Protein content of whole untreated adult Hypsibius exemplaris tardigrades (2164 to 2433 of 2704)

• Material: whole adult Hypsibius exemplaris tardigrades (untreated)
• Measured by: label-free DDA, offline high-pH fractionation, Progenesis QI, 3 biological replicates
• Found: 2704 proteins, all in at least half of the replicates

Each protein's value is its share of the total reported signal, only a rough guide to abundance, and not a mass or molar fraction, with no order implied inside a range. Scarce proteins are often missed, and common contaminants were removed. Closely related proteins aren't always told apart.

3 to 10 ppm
symbol,protein
BV898_00007,Membrane-bound O-acyltransferase domain-containing protein 2
BV898_00121,Charged multivesicular body protein 3
BV898_00137,Phenazine biosynthesis-like domain-containing protein
BV898_00209,Putative Golgin subfamily A member 7
BV898_00240,Fibroin heavy chain-like
BV898_00251,Guanylate cyclase
BV898_00301,Concanavalin A-like lectin/glucanase
BV898_00480,"Putative 39S ribosomal protein L9, mitochondrial"
BV898_00667,Protein LLP homolog
BV898_00671,Solute carrier family 12 member 2
BV898_00718,Putative Endoplasmic reticulum resident protein 29
BV898_00850,"ATP-dependent Clp protease ATP-binding subunit clpX-like, mitochondrial"
BV898_00890,Sodium/potassium-transporting ATPase subunit alpha
BV898_00919,Helicase ssl-1
BV898_00990,Putative gamma-butyrobetaine dioxygenase
BV898_00998,Protein unc-119-like protein B
BV898_01043,Golgi SNAP receptor complex member 1
BV898_01168,Putative Heparan sulfate 2-O-sulfotransferase pipe
BV898_01282,Ubiquitin-fold modifier-conjugating enzyme 1
BV898_01308,Tubulin-folding cofactor B
BV898_01331,F0F1 ATP synthase subunit alpha
BV898_01356,MARVEL domain-containing protein
BV898_01444,Acidic mammalian chitinase
BV898_01490,Defective in cullin neddylation protein
BV898_01585,Transcription factor 25
BV898_01587,Putative Leucine-rich repeat-containing protein 15
BV898_01714,Carrier domain-containing protein
BV898_01839,CCR4-NOT transcription complex subunit 9
BV898_01871,Forkhead box protein K1
BV898_01895,WASH complex subunit strumpellin
BV898_01980,"FERM, RhoGEF and pleckstrin domain-containing protein 1"
BV898_01981,"FERM, RhoGEF and pleckstrin domain-containing protein 1"
BV898_02004,Putative Unconventional prefoldin RPB5 interactor
BV898_02040,ATP-binding cassette sub-family A member 8-A
BV898_02068,Carboxylic ester hydrolase
BV898_02069,Paraplegin
BV898_02124,Heat shock 70 kDa protein IV
BV898_02153,KxDL domain-containing protein
BV898_02191,Peptidylprolyl isomerase domain and WD repeat-containing protein 1
BV898_02224,Ribosome biogenesis protein NSA2 homolog
BV898_02257,"1-phosphatidylinositol 4,5-bisphosphate phosphodiesterase"
BV898_02266,Nuclear pore protein
BV898_02282,Acyl-CoA dehydrogenase family member 11
BV898_02310,Transmembrane protein 231
BV898_02326,Methyltransferase-like protein 13
BV898_02364,Laminin subunit alpha-2
BV898_02418,Solute carrier family 26 member 6
BV898_02506,HECT-type E3 ubiquitin transferase
BV898_02580,LysM domain-containing protein
BV898_02647,Putative Peflin
BV898_02653,Cystatin domain-containing protein
BV898_02660,Ubiquinone biosynthesis protein
BV898_02680,F-actin-uncapping
BV898_02711,BTB domain-containing protein
BV898_02713,Protein jagunal
BV898_02756,WD repeat-containing protein 75
BV898_02770,Putative DnaJ
BV898_02809,Macrophage mannose receptor 1
BV898_02862,Protein MON2 homolog
BV898_02907,"Acyl-CoA dehydrogenase family member 9, mitochondrial"
BV898_02926,mRNA cap guanine-N7 methyltransferase
BV898_02957,Protein MEMO1
BV898_02970,GPN-loop GTPase
BV898_03011,Maleylacetoacetate isomerase
BV898_03029,Putative Cytochrome P450 2U1
BV898_03195,RICIN domain-containing protein
BV898_03226,"Phosphatidylinositol-4,5-bisphosphate 4-phosphatase"
BV898_03298,Signal peptide protein
BV898_03309,Thyroglobulin type-1 domain-containing protein
BV898_03430,Putative Coiled-coil domain-containing protein 124
BV898_03476,Long-chain-fatty-acid--CoA ligase ACSBG2
BV898_03556,Importin-11
BV898_03612,Putative E3 ubiquitin-protein ligase HERC4
BV898_03653,BLOC-1-related complex subunit 5
BV898_03728,Tartrate-resistant acid phosphatase type 5
BV898_03737,Putative Serine/threonine-protein kinase Nek6
BV898_03857,Breast carcinoma-amplified sequence 3
BV898_03922,Isopentenyl-diphosphate Delta-isomerase
BV898_03985,Asparaginase
BV898_03996,Conserved oligomeric Golgi complex subunit 2
BV898_04109,ADP-ribosylation factor 1
BV898_04116,Putative Peroxidasin
BV898_04216,Putative Sorting nexin-8
BV898_04238,RRM domain-containing protein
BV898_04389,Ribonuclease Z
BV898_04409,Putative ubiquitin carboxyl-terminal hydrolase FAF-X
BV898_04436,Syntaxin-6_N domain-containing protein
BV898_04454,Cysteine protease
BV898_04456,SUEL-type lectin domain-containing protein
BV898_04505,Phenazine biosynthesis-like domain-containing protein 1
BV898_04513,Kanadaptin
BV898_04578,Guanine nucleotide exchange factor MSS4
BV898_04622,Ras suppressor protein 1
BV898_04666,Piezo-type mechanosensitive ion channel component
BV898_04707,Putative Dynein light chain roadblock-type 2
BV898_04888,PDZ domain-containing protein GIPC1
BV898_04943,Putative tRNA methyltransferase 10-like protein B
BV898_05014,LysM domain-containing protein
BV898_05017,Cystathionine gamma-lyase
BV898_05035,Calcium-activated potassium channel slo-1
BV898_05256,Nuclear receptor domain-containing protein
BV898_05286,Nuclear protein localization protein 4-like protein
BV898_05302,Damage-control phosphatase ARMT1
BV898_05338,Lysocardiolipin acyltransferase 1
BV898_05342,Putative indole-3-acetic acid-amido synthetase GH3.1
BV898_05373,Putative Glia maturation factor gamma
BV898_05399,Polypeptide N-acetylgalactosaminyltransferase
BV898_05590,Alpha-L-fucosidase
BV898_05600,Regulator of G-protein signaling 20
BV898_05609,Ribonucleases P/MRP protein subunit POP1
BV898_05723,"39S ribosomal protein L15, mitochondrial"
BV898_05737,Putative Acidic leucine-rich nuclear phosphoprotein 32 family member A
BV898_05746,Putative Zinc finger protein 622
BV898_05851,Nucleosome-remodeling factor subunit BPTF
BV898_05917,Pre-rRNA-processing protein TSR1-like protein
BV898_06005,Toll-like receptor 9
BV898_06162,UBX domain-containing protein 6
BV898_06167,Late embryogenesis abundant protein D-34-like
BV898_06226,"39S ribosomal protein L35, mitochondrial"
BV898_06287,Putative Ran-binding protein 3
BV898_06365,Acetyl-coenzyme A synthetase
BV898_06390,Putative rRNA methyltransferase
BV898_06400,Putative Apolipoprotein D
BV898_06406,Multifunctional methyltransferase subunit TRM112-like protein
BV898_06473,Uncharacterized protein
BV898_06522,Putative Zinc finger CCHC domain-containing protein 8
BV898_06617,Protein argonaute-3
BV898_06654,Protein BUD31 homolog
BV898_06663,DUF3506 domain-containing protein
BV898_06749,Putative Transmembrane protein 161B
BV898_06750,"Putative 39S ribosomal protein L2, mitochondrial"
BV898_06755,"28S ribosomal protein S5, mitochondrial"
BV898_06843,tRNA wybutosine-synthesizing protein 4
BV898_06883,Multidrug resistance-associated protein 1
BV898_06897,Putative Leucine-rich repeat flightless-interacting protein 2
BV898_06952,Coiled-coil domain-containing protein 6
BV898_06954,Putative Early endosome antigen 1
BV898_07037,3-oxo-5-alpha-steroid 4-dehydrogenase 1
BV898_07198,"Solute carrier family 2, facilitated glucose transporter member 2"
BV898_07213,CID domain-containing protein
BV898_07359,Polypeptide N-acetylgalactosaminyltransferase 5
BV898_07360,Putative U4/U6.U5 tri-snRNP-associated protein 1
BV898_07370,HYR domain-containing protein
BV898_07479,Symplekin
BV898_07484,"39S ribosomal protein L4, mitochondrial"
BV898_07533,Transcription initiation factor TFIID subunit 5
BV898_07590,Poly [ADP-ribose] polymerase
BV898_07595,SOSS complex subunit A homolog
BV898_07606,Putative Spermidine synthase
BV898_07673,Protein lin-7 homolog
BV898_07830,Novel acetylcholine receptor chaperone
BV898_07835,Haloacid dehalogenase-like hydrolase domain-containing protein 2
BV898_07845,Protein-tyrosine-phosphatase
BV898_07863,Nucleolar complex protein 3 homolog
BV898_07926,"Serine beta-lactamase-like protein LACTB, mitochondrial"
BV898_07934,Mandelamide hydrolase
BV898_07947,Putative exosome complex component RRP41
BV898_07967,ADF-H domain-containing protein
BV898_08086,Putative Paired amphipathic helix protein Sin3a
BV898_08098,Oxysterol-binding protein
BV898_08109,DnaJ-like protein subfamily C member 13
BV898_08340,Exocyst complex component 5
BV898_08352,Ubiquitin fusion degradation protein 1-like protein
BV898_08375,Angiotensin-converting enzyme
BV898_08433,N-lysine methyltransferase
BV898_08437,E2 ubiquitin-conjugating enzyme
BV898_08452,Putative MKI67 FHA domain-interacting nucleolar phosphoprotein
BV898_08524,GLOBIN domain-containing protein
BV898_08613,Putative stoned B-like protein
BV898_08652,Cyclin-G-associated kinase
BV898_08732,Hepatocyte growth factor-regulated tyrosine kinase substrate
BV898_08781,Galactose-1-phosphate uridylyltransferase
BV898_08811,Transcriptional regulator
BV898_08834,Protein white
BV898_08843,Mothers against decapentaplegic homolog
BV898_08850,WD repeat-containing protein 48 homolog
BV898_08955,Pre-mRNA-processing factor 40-like protein B
BV898_08961,Putative Ganglioside GM2 activator
BV898_08998,DNA-directed RNA polymerase subunit beta
BV898_09017,Terpene cyclase/mutase family member
BV898_09163,Putative Pendrin
BV898_09186,Signal recognition particle receptor subunit beta
BV898_09190,Hexamethylene bis-acetamide inducible 1
BV898_09257,RPB6 homolog
BV898_09506,NEDD8-activating enzyme E1 catalytic subunit
BV898_09585,Nitrilase and fragile histidine triad fusion protein NitFhit
BV898_09590,Diacylglycerol kinase
BV898_09601,Pseudouridine-5'-phosphate glycosidase
BV898_09630,"Metalloendopeptidase OMA1, mitochondrial"
BV898_09640,Small nuclear ribonucleoprotein-associated protein
BV898_09648,Helicase SKI2W
BV898_09658,AP-3 complex subunit mu-1
BV898_09668,Putative CD2 antigen cytoplasmic tail-binding protein 2
BV898_09688,Putative Nuclear receptor corepressor 2
BV898_09747,ATP-dependent zinc metalloprotease YME1-like protein
BV898_09749,Elongator complex protein 3
BV898_09761,Putative ATP-dependent RNA helicase DDX23
BV898_09818,Sodium-dependent low-affinity dicarboxylate transporter 1
BV898_09852,WAP domain-containing protein
BV898_09875,CCR4-NOT transcription complex subunit 1
BV898_09952,Cytochrome P450 2J2
BV898_09977,Hepatocellular carcinoma-associated antigen 59
BV898_10110,Putative Prolyl 3-hydroxylase 2
BV898_10122,Elongator complex protein 2
BV898_10123,Acidic mammalian chitinase
BV898_10136,APOBEC1 complementation factor
BV898_10161,Putative DNA-directed RNA polymerase II subunit RPB4
BV898_10186,Phospholipase D3
BV898_10222,Putative Histone-lysine N-methyltransferase SMYD3
BV898_10236,Pre-mRNA-splicing factor SYF1
BV898_10263,Secreted protein
BV898_10412,SWI/SNF-related matrix-associated actin-dependent regulator of chromatin subfamily A containing DEAD/H box 1A
BV898_10602,Cytochrome P450 2J2
BV898_10862,Decapping nuclease
BV898_10943,Arylamine N-acetyltransferase
BV898_10960,ML domain-containing protein
BV898_10961,Acidic amino acid decarboxylase GADL1
BV898_11088,Transmembrane protein
BV898_11414,Putative Transcription factor E2F3
BV898_11516,Protein-L-isoaspartate O-methyltransferase
BV898_11625,Putative Interferon regulatory factor 2-binding protein-like B
BV898_11644,Putative Enhancer of rudimentary-like protein
BV898_11664,Putative Prominin-1
BV898_11794,Choline-phosphate cytidylyltransferase
BV898_12009,60S ribosomal protein L23
BV898_12020,Gamma-glutamyltranspeptidase 1
BV898_12033,Membrane glycoprotein lig-1
BV898_12123,Kinesin-like protein unc-104
BV898_12191,Putative Glutathione S-transferase 4
BV898_12238,Protein kinase C
BV898_12281,RING finger protein nhl-1
BV898_12425,Transcription initiation factor TFIID subunit 4B
BV898_12433,"Putative Alpha-ketoglutarate-dependent dioxygenase alkB-like protein 7, mitochondrial"
BV898_12452,BED-type domain-containing protein
BV898_12468,Cytochrome P450 2J6
BV898_12554,Integrin alpha-PS2
BV898_12614,Membrane-associated protein Hem
BV898_12635,"Putative 39S ribosomal protein L12, mitochondrial"
BV898_12660,Integral membrane protein
BV898_12758,N-terminal
BV898_12772,Low-density lipoprotein receptor-related protein 2
BV898_12799,Trafficking protein particle complex subunit 8
BV898_12804,Putative Interleukin enhancer-binding factor 2-like protein
BV898_12873,Vacuolar protein sorting-associated protein 45
BV898_12965,tRNA-dihydrouridine(47) synthase
BV898_13029,Opaque-phase-specific protein OP4
BV898_13037,Putative Dynactin subunit 4
BV898_13039,Protein ABHD4
BV898_13075,Transcription activator BRG1
BV898_13092,Putative Insulin-like growth factor-binding protein complex acid labile subunit
BV898_13154,Putative Epidermal growth factor receptor substrate 15-like 1
BV898_13184,Mitochondrial chaperone BCS1
BV898_13217,Peptidase M20 domain-containing protein 2
BV898_13254,Target of rapamycin complex subunit LST8
BV898_13357,Probable tRNA N6-adenosine threonylcarbamoyltransferase
BV898_13358,Calcium-activated potassium channel slowpoke
BV898_13475,"28S ribosomal protein S2, mitochondrial"
BV898_13487,"Putative 39S ribosomal protein L18, mitochondrial"
BV898_13596,Trehalase
BV898_13639,NHL repeat-containing protein 2
BV898_13654,Protein shisa-5-like
BV898_13714,Autophagy-related protein 2-like protein A
BV898_13727,Prefoldin subunit 3
BV898_13771,Sarcoplasmic calcium-binding protein 1
BV898_13794,Ufm1-specific protease 2
BV898_13801,Mitochondrial import inner membrane translocase subunit TIM50
BV898_14021,F-box domain-containing protein
BV898_14183,Ethanolamine kinase 2
BV898_14270,Non-specific serine/threonine protein kinase
BV898_14297,Pleckstrin-like proteiny domain-containing family F member 2